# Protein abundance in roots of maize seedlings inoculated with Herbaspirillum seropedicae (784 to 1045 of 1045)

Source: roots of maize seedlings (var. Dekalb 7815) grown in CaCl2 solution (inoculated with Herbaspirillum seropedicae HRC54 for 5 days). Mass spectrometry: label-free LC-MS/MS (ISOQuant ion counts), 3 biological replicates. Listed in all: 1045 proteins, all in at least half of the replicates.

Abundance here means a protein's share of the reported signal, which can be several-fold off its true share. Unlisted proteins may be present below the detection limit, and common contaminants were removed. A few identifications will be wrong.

| Symbol | Description | Share (%) | Seen in |
| --- | --- | --- | --- |
| ZEAMMB73_Zm00001d011336 | UBP1-associated protein 2C | 0.024 | 3/3 |
| LIP | Malate synthase, glyoxysomal | 0.024 | 3/3 |
| LOC100501272 | Phospho-2-dehydro-3-deoxyheptonate aldolase | 0.024 | 3/3 |
| ZEAMMB73_Zm00001d010020 | Mitochondrial dicarboxylate/tricarboxylate transporter DTC | 0.024 | 3/3 |
| LOC100280344 | Agmatine deiminase | 0.024 | 3/3 |
| LOC100284305 | ADP,ATP carrier protein | 0.024 | 3/3 |
| LOC542172 | GTP-binding protein SAR1A | 0.024 | 3/3 |
| Ann7 | Annexin | 0.024 | 3/3 |
| LOC100283785 | Serine/threonine-protein phosphatase 2A 65 kDa regulatory subunit A beta isoform | 0.024 | 3/3 |
| LOC100383421 | Glucose-6-phosphate 1-dehydrogenase | 0.024 | 3/3 |
| ZEAMMB73_Zm00001d007075 | Protein transport protein SEC31 homolog B | 0.024 | 3/3 |
| ZEAMMB73_Zm00001d018535 | Brick1 | 0.024 | 3/3 |
| LOC100284217 | Gibberellin receptor GID1L2 | 0.024 | 3/3 |
| ZEAMMB73_Zm00001d019534 | Serine carboxypeptidase-like 19 | 0.024 | 3/3 |
| LOC100281886 | Cysteine proteinases superfamily protein | 0.024 | 3/3 |
| LOC100282031 | Peptidylprolyl isomerase | 0.024 | 3/3 |
| LOC100281032 | Peroxidase | 0.024 | 3/3 |
| LOC103647994 | Apyrase 1 | 0.023 | 3/3 |
| LOC100192522 | Chitinase 1 | 0.023 | 3/3 |
| ZEAMMB73_Zm00001d052796 | 14-3-3-like protein A | 0.023 | 3/3 |
| LOC100193503 | ATP-dependent RNA helicase DBP5 | 0.023 | 3/3 |
| ZEAMMB73_Zm00001d005421 | Aquaporin PIP2-2 | 0.023 | 3/3 |
| LOC100283462 | Putative sarcosine oxidase | 0.023 | 3/3 |
| ZEAMMB73_Zm00001d010413 | ER membrane protein complex subunit 1 | 0.023 | 3/3 |
| ZEAMMB73_Zm00001d021529 | Protein C2-DOMAIN ABA-RELATED 4 | 0.023 | 3/3 |
| LOC100285633 | Patatin | 0.023 | 3/3 |
| LOC100285661 | Acyl-coenzyme A oxidase | 0.023 | 3/3 |
| ZEAMMB73_Zm00001d041719 | Heat shock protein 90-6 mitochondrial | 0.023 | 3/3 |
| ZEAMMB73_Zm00001d034017 | Exhydrolase II | 0.023 | 3/3 |
| ZEAMMB73_Zm00001d043682 | WD-repeat protein RBAP2 | 0.023 | 3/3 |
| ZEAMMB73_Zm00001d037606 | Importin subunit alpha | 0.023 | 3/3 |
| ZEAMMB73_Zm00001d026653 | BR-signaling kinase 3 | 0.023 | 3/3 |
| LOC103628960 | Peroxidase | 0.023 | 3/3 |
| ZEAMMB73_Zm00001d042625 | Pectinesterase | 0.023 | 3/3 |
| LOC100192909 | Coatomer subunit alpha | 0.023 | 3/3 |
| ZEAMMB73_Zm00001d026287 | UDP-N-acetylglucosamine diphosphorylase 2 | 0.023 | 3/3 |
| LOC100282625 | Aspartate aminotransferase chloroplastic | 0.022 | 3/3 |
| ZEAMMB73_Zm00001d005159 | Spermidine synthase 2 | 0.022 | 3/3 |
| ZEAMMB73_Zm00001d025413 | 40S ribosomal protein S10-1 | 0.022 | 3/3 |
| LOC100382290 | Tubulin beta chain | 0.022 | 3/3 |
| ZEAMMB73_Zm00001d031891 | Peptidase M1 family protein | 0.022 | 3/3 |
| LOC100283159 | O-methyltransferase ZRP4 | 0.022 | 3/3 |
| LOC100279194 | Acetyl-coenzyme A synthetase | 0.022 | 3/3 |
| ZEAMMB73_Zm00001d008242 | Mitochondrial import receptor subunit TOM40-1 | 0.022 | 3/3 |
| LOC103653580 | Peptidyl-prolyl cis-trans isomerase | 0.022 | 3/3 |
| LOC100272642 | Serine/threonine-protein phosphatase | 0.022 | 3/3 |
| ZEAMMB73_Zm00001d001881 | Protein DJ-1 homolog D | 0.022 | 3/3 |
| ZEAMMB73_Zm00001d017258 | Succinate--CoA ligase | 0.022 | 3/3 |
| LOC100280914 | Flavoprotein wrbA | 0.022 | 3/3 |
| ZEAMMB73_Zm00001d045352 | Nucleosome assembly protein 1 | 0.022 | 3/3 |
| LOC100274559 | 26S protease regulatory subunit 6A homolog A | 0.021 | 3/3 |
| ZEAMMB73_Zm00001d007757 | DEAD-box ATP-dependent RNA helicase 52 | 0.021 | 3/3 |
| ZEAMMB73_Zm00001d005238 | Eukaryotic translation initiation factor 3 subunit E | 0.021 | 3/3 |
| ZEAMMB73_Zm00001d034023 | Inosine-5'-monophosphate dehydrogenase 1 | 0.021 | 3/3 |
| LOC100283920 | 3-hydroxyisobutyryl-CoA hydrolase-like protein 5 | 0.021 | 3/3 |
| ZEAMMB73_Zm00001d016198 | Aspartate aminotransferase | 0.021 | 3/3 |
| LOC100193263 | 40S ribosomal protein S26 | 0.021 | 3/3 |
| LOC100273202 | Carboxypeptidase | 0.021 | 3/3 |
| ZEAMMB73_Zm00001d001831 | Pyruvate kinase | 0.021 | 3/3 |
| LOC100282202 | Calmodulin | 0.021 | 3/3 |
| ZEAMMB73_Zm00001d008210 | Germin-like protein subfamily 2 member 1 | 0.021 | 3/3 |
| ZEAMMB73_Zm00001d048696 | Pectin lyase-like superfamily protein | 0.021 | 3/3 |
| ZEAMMB73_Zm00001d046456 | 3-hydroxyisobutyryl-CoA hydrolase-like protein 3 mitochondrial | 0.021 | 3/3 |
| LOC103632817 | Copper transporter 5 | 0.021 | 2/3 |
| LOC100286359 | Bifunctional dTDP-4-dehydrorhamnose 35-epimerase/dTDP-4-dehydrorhamnose reductase | 0.021 | 3/3 |
| PIP1-1 | Aquaporin PIP1-1 | 0.021 | 3/3 |
| ZEAMMB73_Zm00001d042088 | Uridine 5'-monophosphate synthase | 0.021 | 3/3 |
| ZEAMMB73_Zm00001d023640 | Ubiquitin carboxyl-terminal hydrolase 13 | 0.021 | 3/3 |
| ZEAMMB73_Zm00001d052335 | Peroxidase | 0.02 | 3/3 |
| LOC541901 | Isopentenyl pyrophosphate isomerase1 | 0.02 | 3/3 |
| ZEAMMB73_Zm00001d031971 | Vignain | 0.02 | 3/3 |
| ZEAMMB73_Zm00001d019164 | Dolichyl-diphosphooligosaccharide--protein glycosyltransferase 48 kDa subunit | 0.02 | 3/3 |
| ZEAMMB73_Zm00001d039173 | Hypersensitive induced reaction3 | 0.02 | 3/3 |
| ZEAMMB73_Zm00001d038955 | Dynamin-related protein 1A | 0.02 | 3/3 |
| ZEAMMB73_Zm00001d043195 | Metacaspase-6 | 0.02 | 3/3 |
| ZEAMMB73_Zm00001d022622 | 3-dehydroquinate synthase chloroplastic | 0.02 | 3/3 |
| LOC100502273 | Ras-related protein18A1 | 0.02 | 3/3 |
| ZEAMMB73_Zm00001d005627 | Serine carboxypeptidase-like 19 | 0.02 | 3/3 |
| ZEAMMB73_Zm00001d052399 | Long chain acyl-CoA synthetase 8 | 0.02 | 3/3 |
| ZEAMMB73_Zm00001d019565 | Aquaporin PIP2-6 | 0.019 | 3/3 |
| ZEAMMB73_Zm00001d020309 | Enolase 1 chloroplastic | 0.019 | 3/3 |
| ZEAMMB73_Zm00001d037521 | Acyl-coenzyme A oxidase 4 peroxisomal | 0.019 | 3/3 |
| RPL10 | Large ribosomal subunit protein uL16 | 0.019 | 3/3 |
| ZEAMMB73_Zm00001d015213 | Leucine-rich repeat/extensin 2 | 0.019 | 3/3 |
| ZEAMMB73_Zm00001d045484 | Glycosyl hydrolase family 81 protein | 0.019 | 3/3 |
| LOC100193873 | Putative ATP synthase 24 kDa subunit mitochondrial | 0.019 | 3/3 |
| ZEAMMB73_Zm00001d003457 | PLAT domain-containing protein 3 | 0.019 | 3/3 |
| ZEAMMB73_Zm00001d050383 | Dihydrolipoamide acetyltransferase component of pyruvate dehydrogenase complex | 0.019 | 3/3 |
| ZEAMMB73_Zm00001d018639 | Pentatricopeptide repeat-containing protein ELI1 chloroplastic | 0.019 | 3/3 |
| LOC100174972 | Dhurrinase-like B-glucosidase | 0.019 | 3/3 |
| ZEAMMB73_Zm00001d008975 | Aspartate--tRNA ligase 2 cytoplasmic | 0.019 | 3/3 |
| LOC100282748 | Aldehyde dehydrogenase family 7 member B4 | 0.019 | 3/3 |
| LOC100282318 | NADPH:quinone oxidoreductase | 0.019 | 3/3 |
| ZEAMMB73_Zm00001d034387 | Aldehyde oxidase1 | 0.019 | 3/3 |
| LOC100275494 | Sulfurtransferase | 0.019 | 3/3 |
| ZEAMMB73_Zm00001d053663 | Fumarylacetoacetase | 0.019 | 3/3 |
| ZEAMMB73_Zm00001d043941 | Persulfide dioxygenase ETHE1 homolog mitochondrial | 0.019 | 3/3 |
| ZEAMMB73_Zm00001d038808 | Vesicle-fusing ATPase | 0.019 | 3/3 |
| ZEAMMB73_Zm00001d036161 | Coatomer subunit beta'-3 | 0.018 | 3/3 |
| LOC103649870 | Pectin acetylesterase | 0.018 | 3/3 |
| LOC100281042 | Phenylalanine ammonia-lyase | 0.018 | 3/3 |
| ZEAMMB73_Zm00001d029762 | Hexose transporter | 0.018 | 3/3 |
| ZEAMMB73_Zm00001d013389 | Adenylyl cyclase-associated protein | 0.018 | 3/3 |
| ZEAMMB73_Zm00001d037288 | Putative carboxylesterase 2 | 0.018 | 3/3 |
| ZEAMMB73_Zm00001d039146 | Carboxypeptidase | 0.018 | 3/3 |
| ZEAMMB73_Zm00001d022327 | Gibberellin receptor GID1L2 | 0.018 | 3/3 |
| ZEAMMB73_Zm00001d004070 | RNA-binding protein-like | 0.018 | 3/3 |
| ZEAMMB73_Zm00001d006166 | 3-hydroxy-3-methylglutaryl coenzyme A synthase | 0.018 | 3/3 |
| ZEAMMB73_Zm00001d019568 | Phosphoglucosamine mutase family protein | 0.018 | 3/3 |
| LOC103630457 | GroES-like zinc-binding alcohol dehydrogenase family protein | 0.018 | 3/3 |
| ZEAMMB73_Zm00001d030859 | Serine hydroxymethyltransferase | 0.018 | 3/3 |
| LOC103653730 | 3-ketoacyl reductase GL8B | 0.018 | 3/3 |
| ZEAMMB73_Zm00001d036322 | Ribonucleoside-diphosphate reductase | 0.018 | 3/3 |
| ZEAMMB73_Zm00001d047638 | Calcium-dependent phosphotriesterase superfamily protein | 0.017 | 3/3 |
| LOC100501670 | Heparanase-like protein 3 | 0.017 | 3/3 |
| LOC109943986 | DUF642 domain-containing protein | 0.017 | 3/3 |
| ZEAMMB73_Zm00001d011500 | Putative ubiquitin-conjugating enzyme family isoform 1 | 0.017 | 3/3 |
| ZEAMMB73_Zm00001d046915 | Putative AMP-dependent synthetase and ligase superfamily protein | 0.017 | 3/3 |
| LOC100285056 | Peroxidase | 0.017 | 3/3 |
| LOC100194136 | NPL4 family protein | 0.017 | 3/3 |
| ZEAMMB73_Zm00001d009125 | Carbohydrate-binding-like fold | 0.017 | 3/3 |
| LOC100192580 | Eukaryotic translation initiation factor 3 subunit G | 0.017 | 3/3 |
| LOC100282384 | NADH dehydrogenase [ubiquinone] flavoprotein 1, mitochondrial | 0.017 | 3/3 |
| LOC100216722 | Cysteine synthase | 0.017 | 3/3 |
| LOC100283101 | 60S ribosomal protein L18a | 0.017 | 3/3 |
| LOC100283161 | Germin-like protein subfamily 3 member 2 | 0.017 | 3/3 |
| RH2 | Putative RH2 protein | 0.017 | 3/3 |
| LOC541986 | Glutathione reductase chloroplastic | 0.017 | 3/3 |
| LOC100282878 | Diphosphomevalonate decarboxylase | 0.017 | 3/3 |
| LOC100280390 | Glutathione S-transferase family protein | 0.017 | 3/3 |
| ZEAMMB73_Zm00001d031333 | Leucine aminopeptidase 2 chloroplastic | 0.017 | 3/3 |
| ZEAMMB73_Zm00001d052022 | ATPase 8 plasma membrane-type | 0.017 | 3/3 |
| LOC100272259 | Chaperonin CPN60-like 2 mitochondrial | 0.017 | 3/3 |
| ZEAMMB73_Zm00001d011577 | Monothiol glutaredoxin-S17 | 0.017 | 3/3 |
| ZEAMMB73_Zm00001d024633 | Monodehydroascorbate reductase 5 mitochondrial | 0.016 | 3/3 |
| ZEAMMB73_Zm00001d007758 | Coatomer subunit gamma | 0.016 | 3/3 |
| ZEAMMB73_Zm00001d050265 | Hypersensitive-induced response protein 2 | 0.016 | 3/3 |
| LOC100283053 | 1-aminocyclopropane-1-carboxylate oxidase 1 | 0.016 | 3/3 |
| ZEAMMB73_Zm00001d028606 | Oxysterol-binding protein-related protein 3B | 0.016 | 3/3 |
| ZEAMMB73_Zm00001d038649 | 14-3-3-like protein GF14 nu | 0.016 | 3/3 |
| LOC100193743 | Malate dehydrogenase | 0.016 | 3/3 |
| LOC100193491 | Malate dehydrogenase | 0.016 | 3/3 |
| LOC100279736 | GTP-binding protein SAR1A | 0.016 | 3/3 |
| LOC100279494 | OTU-like cysteine protease family protein | 0.016 | 3/3 |
| ZEAMMB73_Zm00001d011854 | Villin-2 | 0.016 | 3/3 |
| LOC100273471 | RNA-binding (RRM/RBD/RNP motifs) family protein | 0.016 | 3/3 |
| nfa103 | NAP1-related protein 2 | 0.016 | 3/3 |
| LOC100383323 | Peroxidase | 0.016 | 3/3 |
| ZEAMMB73_Zm00001d014258 | Alanine aminotransferase5 | 0.016 | 3/3 |
| LOC100383793 | Heat shock protein 90-5 chloroplastic | 0.016 | 3/3 |
| ZEAMMB73_Zm00001d047910 | V-type proton ATPase subunit a | 0.016 | 3/3 |
| ZEAMMB73_Zm00001d004123 | Lactoylglutathione lyase | 0.016 | 3/3 |
| ZEAMMB73_Zm00001d042842 | Alpha-1,4 glucan phosphorylase | 0.015 | 3/3 |
| LOC100501384 | MA3 domain-containing protein | 0.015 | 3/3 |
| ZEAMMB73_Zm00001d004768 | Glycosyl hydrolase superfamily protein | 0.015 | 3/3 |
| ZEAMMB73_Zm00001d015088 | 3-isopropylmalate dehydratase large subunit | 0.015 | 3/3 |
| ZEAMMB73_Zm00001d030046 | ATP-dependent DNA helicase | 0.015 | 3/3 |
| ZEAMMB73_Zm00001d014820 | GDSL esterase/lipase | 0.015 | 3/3 |
| ZEAMMB73_Zm00001d033649 | Beta-glucosidase 44 | 0.015 | 3/3 |
| LOC100272352 | 3-oxo-Delta(45)-steroid 5-beta-reductase | 0.015 | 3/3 |
| LOC100217141 | Purple acid phosphatase | 0.015 | 3/3 |
| LOC100273104 | Peroxidase | 0.015 | 3/3 |
| LOC100282385 | Ubiquitin carboxyl-terminal hydrolase 6 | 0.015 | 3/3 |
| ZEAMMB73_Zm00001d004677 | Eukaryotic initiation factor 5C CG2922-PF, isoform F | 0.015 | 3/3 |
| ZEAMMB73_Zm00001d002585 | Proline--tRNA ligase cytoplasmic | 0.015 | 3/3 |
| ZEAMMB73_Zm00001d054107 | FAM10 family protein | 0.015 | 3/3 |
| ZEAMMB73_Zm00001d037333 | Ketose-bisphosphate aldolase class-II family protein | 0.015 | 3/3 |
| ZEAMMB73_Zm00001d003265 | Topoisomerase-like protein | 0.015 | 3/3 |
| ZEAMMB73_Zm00001d019062 | Plasma membrane ATPase | 0.015 | 3/3 |
| ZEAMMB73_Zm00001d052336 | Peroxidase | 0.014 | 3/3 |
| ZEAMMB73_Zm00001d012815 | Protein EXPORTIN 1A | 0.014 | 3/3 |
| gpt | Glucose-6-phosphate/phosphate translocator 2 | 0.014 | 3/3 |
| ZEAMMB73_Zm00001d037693 | Malic enzyme | 0.014 | 3/3 |
| ZEAMMB73_Zm00001d031701 | 60S ribosomal protein L38 | 0.014 | 3/3 |
| LOC100284856 | Glycosyltransferase | 0.014 | 3/3 |
| LOC100192002 | Calcium pump2 | 0.014 | 3/3 |
| ZEAMMB73_Zm00001d011213 | Protein ROOT HAIR DEFECTIVE 3 | 0.014 | 3/3 |
| ZEAMMB73_Zm00001d043752 | Glycosyltransferase | 0.014 | 3/3 |
| ZEAMMB73_Zm00001d018724 | Transducin family protein / WD-40 repeat family protein | 0.014 | 3/3 |
| LOC100283794 | Jasmonate-induced protein | 0.014 | 3/3 |
| ZEAMMB73_Zm00001d048336 | Serine/threonine-protein phosphatase | 0.014 | 3/3 |
| ZEAMMB73_Zm00001d032472 | Prolyl carboxypeptidase like protein | 0.013 | 3/3 |
| LOC100381976 | Pentatricopeptide repeat-containing protein | 0.013 | 3/3 |
| ZEAMMB73_Zm00001d018961 | Pyruvate kinase | 0.013 | 3/3 |
| ZEAMMB73_Zm00001d030967 | Ureidoglycolate hydrolase | 0.013 | 3/3 |
| LOC100282376 | Glucose-6-phosphate 1-epimerase | 0.013 | 3/3 |
| LOC100192060 | Blue fluorescent1 | 0.013 | 3/3 |
| ZEAMMB73_Zm00001d029196 | Beta-adaptin-like protein C | 0.013 | 3/3 |
| LOC100283301 | 6,7-dimethyl-8-ribityllumazine synthase | 0.013 | 3/3 |
| ZEAMMB73_Zm00001d046105 | Putative RAN GTPase activating family protein | 0.013 | 3/3 |
| ZEAMMB73_Zm00001d011855 | Putative ADP-ribosylation factor GTPase-activating protein AGD11 | 0.013 | 3/3 |
| LOC100191314 | 60S ribosomal protein L4-1 | 0.013 | 3/3 |
| LOC103643936 | Adenylyl cyclase-associated protein | 0.013 | 3/3 |
| ZEAMMB73_Zm00001d007301 | Protein disulfide isomerase2 | 0.013 | 3/3 |
| LOC100191617 | Glycosyltransferase | 0.013 | 3/3 |
| ZEAMMB73_Zm00001d036664 | Putative phosphoglucomutase cytoplasmic 1 | 0.012 | 3/3 |
| LOC100384708 | Phosphoenolpyruvate carboxylase 3 | 0.012 | 3/3 |
| LOC100282222 | Polyubiquitin 2 | 0.012 | 3/3 |
| ZEAMMB73_Zm00001d004125 | Acetyl-CoA carboxylase2 | 0.012 | 3/3 |
| ZEAMMB73_Zm00001d015852 | Lipoxygenase | 0.012 | 3/3 |
| ZEAMMB73_Zm00001d005818 | Aldehyde dehydrogenase family 7 member B4 | 0.012 | 3/3 |
| ZEAMMB73_Zm00001d003707 | Peroxidase | 0.012 | 3/3 |
| ZEAMMB73_Zm00001d027539 | Glutathione transferase11 | 0.012 | 3/3 |
| LOC100274310 | Serine/threonine-protein phosphatase | 0.012 | 3/3 |
| LOC100191802 | Dolichyl-diphosphooligosaccharide--protein glycosyltransferase 48 kDa subunit | 0.012 | 3/3 |
| LOC100282887 | Peptidyl-prolyl cis-trans isomerase | 0.012 | 3/3 |
| ZEAMMB73_Zm00001d022388 | Ferredoxin-dependent glutamate synthase, chloroplastic | 0.012 | 3/3 |
| ZEAMMB73_Zm00001d038605 | Glycosyltransferase | 0.012 | 3/3 |
| LOC100274054 | Fasciclin-like arabinogalactan protein 2 | 0.012 | 3/3 |
| LOC100283772 | Guanosine nucleotide diphosphate dissociation inhibitor | 0.012 | 3/3 |
| LOC103629299 | Peptidyl-prolyl cis-trans isomerase | 0.011 | 3/3 |
| LOC103630392 | Glycosyl hydrolase family protein | 0.011 | 3/3 |
| LOC100193663 | Malate dehydrogenase | 0.011 | 3/3 |
| LOC100383860 | Plasma membrane ATPase | 0.011 | 3/3 |
| PDC1 | Pyruvate decarboxylase 1 | 0.011 | 3/3 |
| ZEAMMB73_Zm00001d044271 | Protein ROOT HAIR DEFECTIVE 3 | 0.011 | 3/3 |
| ZEAMMB73_Zm00001d035797 | DEAD-box ATP-dependent RNA helicase 7 | 0.01 | 3/3 |
| LOC100191879 | Subtilisin-like protease SBT1.8 | 0.01 | 3/3 |
| ZEAMMB73_Zm00001d050339 | Betaine aldehyde dehydrogenase 2 mitochondrial | 0.01 | 3/3 |
| ZEAMMB73_Zm00001d042338 | Dynamin-related protein 3A | 0.01 | 3/3 |
| ZEAMMB73_Zm00001d036328 | 2-oxoglutarate dehydrogenase E1 component | 0.01 | 3/3 |
| LOC100273061 | Peroxidase | 0.01 | 3/3 |
| ZEAMMB73_Zm00001d025626 | Betaine aldehyde dehydrogenase 2 mitochondrial | 0.01 | 3/3 |
| ZEAMMB73_Zm00001d050716 | Alkaline/neutral invertase CINV2 | 0.01 | 3/3 |
| LOC100193522 | Glycerol kinase | 0.0092 | 3/3 |
| ZEAMMB73_Zm00001d006623 | Polygalacturonase inhibitor 1 | 0.0092 | 3/3 |
| ZEAMMB73_Zm00001d041214 | Plasma membrane ATPase | 0.009 | 3/3 |
| LOC100384634 | Peroxidase | 0.0086 | 3/3 |
| LOC100282076 | Lichenase-2 | 0.0085 | 3/3 |
| ZEAMMB73_Zm00001d006309 | UTP--glucose-1-phosphate uridylyltransferase 1 | 0.0082 | 3/3 |
| ZEAMMB73_Zm00001d010358 | Malic enzyme | 0.0081 | 3/3 |
| ZEAMMB73_Zm00001d040704 | ATP-dependent DNA helicase | 0.008 | 3/3 |
| ZEAMMB73_Zm00001d028921 | L-Aspartase-like family protein | 0.0078 | 3/3 |
| ZEAMMB73_Zm00001d040038 | Actin-interacting protein 1-2 | 0.0077 | 3/3 |
| ZEAMMB73_Zm00001d013505 | Proteasome subunit beta type | 0.0077 | 3/3 |
| LOC100216881 | Peroxidase | 0.0076 | 3/3 |
| ZEAMMB73_Zm00001d002034 | 6,7-dimethyl-8-ribityllumazine synthase | 0.0075 | 3/3 |
| ZEAMMB73_Zm00001d014294 | Acetyl-CoA carboxylase 1 | 0.0072 | 3/3 |
| ZEAMMB73_Zm00001d022181 | Phospho-2-dehydro-3-deoxyheptonate aldolase | 0.0069 | 3/3 |
| ZEAMMB73_Zm00001d014489 | Putative beta-glucosidase 41 | 0.0063 | 3/3 |
| ZEAMMB73_Zm00001d030126 | 26S proteasome non-ATPase regulatory subunit 13 homolog A | 0.0061 | 3/3 |
| ZEAMMB73_Zm00001d024755 | PTI1-like tyrosine-protein kinase 3 | 0.0061 | 3/3 |
| ZEAMMB73_Zm00001d022378 | Protein transport protein SEC31 homolog B | 0.0059 | 3/3 |
| LOC103641586 | 60S ribosomal protein L12-3 | 0.0058 | 3/3 |
| mbd115 | Brain acid soluble protein 1 | 0.0055 | 3/3 |
| ZEAMMB73_Zm00001d005812 | Sterile alpha motif (SAM) domain-containing protein | 0.0047 | 3/3 |
| ZEAMMB73_Zm00001d017275 | Phenylalanine ammonia-lyase | 0.0046 | 3/3 |
| ZEAMMB73_Zm00001d022341 | NADH dehydrogenase [ubiquinone] flavoprotein 1 mitochondrial | 0.0039 | 3/3 |
| ZEAMMB73_Zm00001d040584 | ATP-dependent DNA helicase | 0.0038 | 3/3 |
| ZEAMMB73_Zm00001d037876 | Putative ribosomal protein S4 (RPS4A) family protein | 0.0036 | 3/3 |
| ZEAMMB73_Zm00001d047799 | Heat shock 70 kDa protein 5 | 0.0033 | 3/3 |
| ZEAMMB73_Zm00001d017276 | Phenylalanine ammonia-lyase | 0.0032 | 3/3 |
| ZEAMMB73_Zm00001d021844 | Sodium/hydrogen exchanger 2 | 0.0032 | 3/3 |
| ZEAMMB73_Zm00001d033552 | Plasma membrane ATPase | 0.003 | 3/3 |
| ZEAMMB73_Zm00001d002373 | 26S proteasome non-ATPase regulatory subunit 1 homolog | 0.0029 | 3/3 |
| LOC103635837 | O-methyltransferase ZRP4 | 0.0024 | 3/3 |
| ZEAMMB73_Zm00001d040457 | Serine hydroxymethyltransferase 4 | 0.0023 | 3/3 |
| ZEAMMB73_Zm00001d018619 | Peroxidase | 0.0023 | 3/3 |
| ZEAMMB73_Zm00001d039664 | Retrovirus-related Pol polyprotein LINE-1 | 0.0022 | 3/3 |
| LOC100280334 | Vacuolar-type H+-pyrophosphatase5 | 0.0018 | 3/3 |
| LOC103634444 | Pyruvate decarboxylase 2 | 0.0018 | 3/3 |
| ZEAMMB73_Zm00001d004479 | Pyrophosphate--fructose 6-phosphate 1-phosphotransferase subunit alpha 2 | 0.0017 | 3/3 |